Usp47 (Ubiquitin carboxyl-terminal hydrolase 47), Rattus norvegicus

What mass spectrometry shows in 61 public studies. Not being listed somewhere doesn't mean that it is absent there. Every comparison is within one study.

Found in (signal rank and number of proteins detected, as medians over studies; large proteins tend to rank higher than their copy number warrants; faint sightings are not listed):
- spermatids; no. 410 of 4200 (1 study)
- spermatocytes; no. 430 of 4300 (1 study)
- neurointermediate lobe of pituitary; no. 590 of 7400 (2 studies, 490 to 690)
- primitive heart tube; no. 780 of 7100 (1 study)
- heart primordium; no. 910 of 7200 (1 study)
- Sertoli cells; no. 730 of 4400 (1 study)
- cardiomyocytes; no. 1100 of 4200 (2 studies, 720 to 1600)
- left atrium; no. 1300 of 5600 (1 study)
- right atrium; no. 1400 of 5700 (1 study)
- left ventricle; no. 1400 of 5400 (1 study)
- INS-1E cells; no. 1600 of 6300 (2 studies, 1500 to 1800)
- right ventricle; no. 1500 of 5300 (1 study)
- frontal cortex; no. 1700 of 5800 (2 studies, 1600 to 1700)
- heart left ventricle; no. 1300 of 3400 (3 studies, 1300 to 2000)
- INS-1 cells; no. 1700 of 5000 (1 study)
- RCS cells; no. 1400 of 3400 (1 study)
- cortical neurons; no. 1700 of 4700 (1 study)
- PC12 cells; no. 1500 of 3700 (2 studies, 1400 to 1600)
- testis; no. 1600 of 4400 (2 studies, 1400 to 1800)
- medial prefrontal cortex; no. 1700 of 4500 (1 study)
- prostate; no. 1600 of 3900 (1 study)
- nucleus accumbens; no. 2000 of 5900 (2 studies, 1500 to 2400)
- oligodendrocyte precursor cells; no. 1500 of 3400 (1 study)
- astrocytes; no. 1600 of 3700 (1 study)
- atrial cardiomyocytes; no. 1800 of 4400 (1 study)
- cultured neuronal cells; no. 2300 of 6300 (1 study)
- ovary; no. 1400 of 2400 (1 study)
- liver; no. 1900 of 3900 (6 studies, 540 to 2600)
- kidney; no. 2600 of 7300 (3 studies, 2600 to 3100)
- hippocampus; no. 2200 of 4800 (7 studies, 1100 to 3100)
- cerebellum molecular layer; no. 2400 of 5100 (1 study)
- medial amygdala; no. 2200 of 4500 (1 study)
- trigeminal ganglion; no. 2300 of 4800 (1 study)
- cardiac fibroblasts; no. 1800 of 2800 (1 study)
- thymus; no. 2100 of 3800 (1 study)
- R28 cells; no. 2300 of 4200 (1 study)
- skeletal muscle; no. 2200 of 3400 (1 study)
- cerebellar white matter; no. 2600 of 4900 (1 study)
- lung; no. 3300 of 7600 (2 studies, 3000 to 3500)
- kidney tubules; no. 2900 of 5900 (1 study)
- heart; no. 2600 of 4600 (5 studies, 1200 to 3000)
- submandibular gland; no. 2700 of 4700 (1 study)
- bone marrow mesenchymal stromal cells; no. 3500 of 7300 (1 study)
- spinal cord; no. 3600 of 6700 (2 studies)
- NR8383 cells; no. 3700 of 6000 (1 study)

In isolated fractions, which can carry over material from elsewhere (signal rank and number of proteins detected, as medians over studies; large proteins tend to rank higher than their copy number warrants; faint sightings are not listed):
- INS-1E cells, cytoplasm; no. 850 of 6800 (1 study)
- L6 myoblasts, membranes; no. 1000 of 6200 (1 study)
- frontal cortex, synaptosomes; no. 2000 of 6700 (1 study)

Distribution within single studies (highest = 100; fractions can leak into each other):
- testis 100, skeletal muscle 47, kidney 40, lung 32
- fractions of INS-1E cells: cytoplasm 100, whole 32, nucleus 2, membranes 2

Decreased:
- angiotumoroid (tumor cells plus microvascular fragments) vs tumor cell spheroid — angiotumoroids of primary rat breast tumor cells co-cultured with adipose-derived microvascular fragments in low-attachment culture vs spheroids of primary rat breast tumor cells grown in low-attachment culture — 1.6× (n=4)
- Torin1 vs untreated, wild type — rat RCS chondrosarcoma cells — 1.8× (n=4)

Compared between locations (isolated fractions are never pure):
- cytoplasm vs total lysate — Rattus norvegicus INS-1E cells — 2.4× higher (n=3)
- membrane fraction vs total lysate — Rattus norvegicus INS-1E cells — 25× lower (n=3)
- nucleus vs total lysate — Rattus norvegicus INS-1E cells — 15× lower (n=3)
- tubules vs glomeruli, after ex vivo perifusion — Rattus norvegicus — 3.2× higher (n=3)
- testis vs kidney — Rattus norvegicus — 2.5× higher (n=4)

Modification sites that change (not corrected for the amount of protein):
- S142 phosphorylation (F1MAA1): DNP vs untreated — differentiated rat L6 myotubes — 4× higher (n=4)
- S142 phosphorylation (F1MAA1): thapsigargin vs untreated — differentiated rat L6 myotubes — 5.6× higher (n=4)
- S142 phosphorylation (F1MAA1): hyperosmotic stress vs untreated — differentiated rat L6 myotubes — 2.9× higher (n=3)
- S145 phosphorylation (F1MAA1): DNP vs untreated — differentiated rat L6 myotubes — 3× higher (n=4)
- S145 phosphorylation (F1MAA1): aripiprazole vs untreated — differentiated rat L6 myotubes — 2.4× higher (n=4)
- S829 phosphorylation (F1MAA1): thapsigargin vs untreated — differentiated rat L6 myotubes — 4.4× higher (n=4)